# Retreg1, Reticulophagy regulator 1 in Mus musculus

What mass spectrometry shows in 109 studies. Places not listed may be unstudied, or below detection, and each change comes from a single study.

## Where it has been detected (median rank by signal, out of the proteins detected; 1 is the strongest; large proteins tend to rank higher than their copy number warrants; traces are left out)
* bone marrow-derived macrophages  #1700 of 6300 (5 studies, 710 to 5100)
* MutuDC cells  #1900 of 6400 (1 study)
* soleus muscle  #1900 of 4800 (5 studies, 1500 to 3100)
* muscle-tendon junction  #1800 of 3400 (1 study)
* skeletal muscle  #2000 of 3800 (6 studies, 1100 to 2800)
* gastrocnemius muscle  #2100 of 4300 (2 studies, 1600 to 2600)
* quadriceps muscle  #2200 of 4200 (2 studies, 1900 to 2400)
* pancreas  #3200 of 7400 (2 studies, 2800 to 3500)
* primary myoblasts  #2500 of 4100 (1 study)
* muscle  #2300 of 3500 (1 study)
* T cells  #3400 of 7400 (1 study)
* colon epithelium (Mus musculus with Citrobacter rodentium)  #3100 of 6300 (1 study)
* J774A.1 cells  #3100 of 5900 (1 study)
* hepatocytes  #3400 of 7100 (2 studies)
* cytotoxic T cells  #3300 of 6700 (4 studies, 2500 to 4100)
* left ventricle  #3000 of 5100 (2 studies, 2700 to 3200)
* immortalized macrophages  #2900 of 4900 (1 study)
* BV-2 cells  #3300 of 6200 (3 studies, 2500 to 3300)
* heart  #2900 of 4600 (14 studies, middle half 2400 to 3200)
* kidney  #4200 of 9200 (2 studies, 3200 to 5200)
* spinal cord macrophages  #4000 of 8400 (1 study)
* NIH-3T3 cells  #3700 of 6800 (1 study)
* lung adenocarcinoma cells  #3400 of 5500 (1 study)
* LM3 cells  #3500 of 5800 (1 study)
* C2C12 cells  #3700 of 6100 (2 studies, 3200 to 4100)
* Hoxb8-derived macrophages  #3400 of 5100 (2 studies, 3000 to 3800)
* colon epithelial cells  #3900 of 6800 (1 study)
* pancreatic cancer organoids  #3400 of 5100 (1 study)
* heart left ventricle  #3500 of 5000 (1 study)
* B cells  #4300 of 7500 (1 study)
* diaphragm  #3900 of 6100 (1 study)
* B16-F10 cells  #4300 of 7400 (1 study)
* striatum  #4400 of 7700 (2 studies, 4000 to 4800)
* microglia  #4100 of 6300 (3 studies, 3400 to 4200)
* IMG microglial cells  #4800 of 8300 (1 study)
* CD8+ T cells  #4600 of 7700 (3 studies, 4500 to 5300)
* liver  #5200 of 9600 (2 studies, 4500 to 5900)
* MH22a cells  #4200 of 6300 (1 study)
* podocytes  #4600 of 7400 (1 study)
* muscle stem cells  #4500 of 6900 (1 study)
* pancreatic cancer cells  #4500 of 7100 (1 study)
* thalamus  #5100 of 8800 (1 study)
* hippocampal neurons  #4900 of 8000 (1 study)
* embryonic fibroblasts  #4600 of 6800 (3 studies, 4200 to 4600)
* cultured microglia  #4800 of 7000 (1 study)
* dorsal root ganglion  #5500 of 8800 (2 studies, 5400 to 5700)
* brain  #5900 of 9400 (3 studies, 4900 to 6400)
* MIN6 cells  #5700 of 8300 (1 study)
* primary neurons  #6400 of 9200 (1 study)

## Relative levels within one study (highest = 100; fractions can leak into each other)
* BV-2 cells 100, cultured microglia 27, microglia 16

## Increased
* primary B cells from mouse lymph nodes, activated in culture | LPS + IL-4 stimulation vs naive | 2.6× (n=3)
* primary B cells from mouse lymph nodes | activated vs naive | 2.2× (n=3)
* CD19+ B cells sorted from lymph nodes of adult C57BL/6 mice | LPS and IL-4 (24 h) vs naive | 2.7× (n=3)
* B cells purified from lymph nodes of adult C57BL/6 mice | anti-CD40 + IL-4 (40 h) vs naive | 2.7× (n=3)
* B cells purified from lymph nodes of adult C57BL/6 mice | anti-IgM (40 h) vs naive | 4.6× (n=3)
* B cells purified from lymph nodes of adult C57BL/6 mice | anti-IgM + anti-CD40 (40 h) vs naive | 4× (n=3)
* B cells purified from lymph nodes of adult C57BL/6 mice | anti-IgM + anti-CD40 + IL-4 (40 h) vs naive | 4.6× (n=3)
* B cells purified from lymph nodes of adult C57BL/6 mice | anti-IgM + IL-4 (40 h) vs naive | 4.9× (n=3)
* primary CD4+ T cells from mice transduced with an empty vector | CD3/CD28 activation for 24 h vs non-stimulated, empty vector | 1.7× (n=4)
* primary CD4+ T cells from mice transduced with an empty vector | CD3/CD28 activation for 48 h vs non-stimulated, empty vector | 1.8× (n=4)
* CD8+ T cells from wild-type mice | CD3/CD28 stimulation for 48 h vs not stimulated, Foxk1 knockout | 2.5× (n=4)
* EpCAM+ colonic epithelial cells sorted from distal colon of C57BL/6 mice | wild-type C. rodentium-attached cells (6 dpi) vs uninfected | 1.4× (n=3)
* EpCAM+ colonic epithelial cells sorted from distal colon of C57BL/6 mice | CRM12 C. rodentium-attached cells (6 dpi) vs uninfected | 1.6× (n=3)
* EpCAM+ colonic epithelial cells sorted from distal colon of C57BL/6 mice | C. rodentium-attached vs non-attached cells, CRM12 infection at 6 dpi | 1.4× (n=3)
* mouse Hepa1-6 hepatoma cells | 6-AN/Cys@ZIF-8 (24 h) vs untreated | 1.8× (n=4)
* primary hepatocytes isolated from mouse liver, cultured | Lrrc58 siRNA B vs scramble siRNA | 1.4× (n=5)
* immortalized adult-derived mouse microglial (IMG) cells | LPS (24 h) vs untreated, in wild type cells | 1.6× (n=3)
* intestinal epithelial cells isolated from the colon of mice | wild-type Citrobacter rodentium infection vs uninfected | 1.4× (n=2)
* kidney of C57BL/6J mice | 4 weeks vs 1 week of age | 1.8× (n=10)
* Slc33a1 knockout KPK mouse lung cancer cells | Slc33a1 knockout with empty vector vs Slc33a1 cDNA add-back | 1.4× (n=3)
* liver of male C57BL/6 mice | CCl4 vs olive oil control | 3× (n=3)
* cultured primary mouse mast cells | IgE and IL-33 vs untreated | quantified only in IgE + IL-33 (n=4)
* mouse embryonic fibroblast (MEF) cells | osmotic stress (sucrose 450 mosm/L, 24 h) vs control medium, both mock transfected | 2.2× (n=5)
* mouse embryonic fibroblast (MEF) cells | osmotic stress (sucrose 450 mosm/L, 24 h) vs control medium, both Bpgm knockdown | 2× (n=5)
* pancreatic islets of female mice | beta-cell Vps41 knockout vs floxed control | quantified only in Knockout (n=3)
* primary hepatocytes isolated from liver of adult male C57BL/6NTac mice and 2D-cultured vs liver of adult male C57BL/6NTac mice | 24 h 2D culture of primary hepatocytes vs whole liver | quantified only in Cultured 24 h (n=8)
* right ventricle of adult mice | chronic hypoxia vs standard chow diet (normoxia) | 1.9× (n=4)
* skeletal muscle of C57BL/6N mice | CAG-TFAM overexpression vs control | 2.5× (n=4)
* in vitro-expanded IL-17-producing γδ T cells from mouse lymph nodes | IL-1β and IL-23 (psoriatic) vs IL-7 alone (homeostatic) | 1.6× (n=12)

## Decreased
* splenic CD23+ B cells from mice, purified and stimulated in vitro | TLR9 ligand added vs none, in wild-type B cells stimulated with anti-IgM and anti-CD40 | 1.9× (n=4)
* splenic CD23+ B cells from mice, purified and stimulated in vitro | TLR9 ligand added vs none, in Rock1 knockout B cells stimulated with anti-IgM and anti-CD40 | 2.3× (n=4)
* brain of C57BL/6J mice | 4 weeks vs 1 week of age | 2.3× (n=9)
* membrane fraction of mouse hearts | Trdn-as knockout vs wild type | 3.7× (n=3)
* heart tissue of mice | heterozygous Chchd10 mutant knock-in vs wild type | 1.6× (n=4)
* liver of male C57BL/6 mice | NPLC0393 vs no NPLC0393, both with CCl4 | 2.6× (n=3)
* RAW264.7-Dox-Cas9 mouse macrophage cells with Cas9 induced by doxycycline | Psmb7 knockout vs ROSA control knockout, untreated | 1.7× (n=3)
* RAW264.7-Dox-Cas9 mouse macrophage cells with Cas9 induced by doxycycline | Psmb7 knockout vs ROSA control knockout, both stimulated with LPS | 1.7× (n=3)
* retina of mice | Ddx41 KI/KI knock-in vs wild type | 1.7× (n=3)
* sciatic nerve of C57BL/6J mice | 14-week-old vs 4-week-old females | 1.6× (n=3)
* tibialis anterior skeletal muscle of adult mice | p300/CBP double knockout (day 3) vs wild type | 1.5× (n=3)
* tibialis anterior skeletal muscle of adult mice | p300/CBP double knockout (day 5) vs wild type | 1.8× (n=3)

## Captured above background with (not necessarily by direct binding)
* BiCAP GFP-trap pull-downs of FAM134B1-Venus fragment complexes from C2C12 myotubes | doxycycline-induced V2 complementation vs no doxycycline | quantified only in Myotube B1-V1/V2 dox (n=4)
* BiCAP GFP-trap pull-downs of FAM134B1-Venus fragment complexes from C2C12 myotubes | FAM134B1/FAM134B2 complex pull-down vs uninduced control | quantified only in Myotube B1/B2 dox (n=4)

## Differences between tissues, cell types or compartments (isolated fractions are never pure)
* Mus musculus | liver vs brain | 1.4× lower (n=2)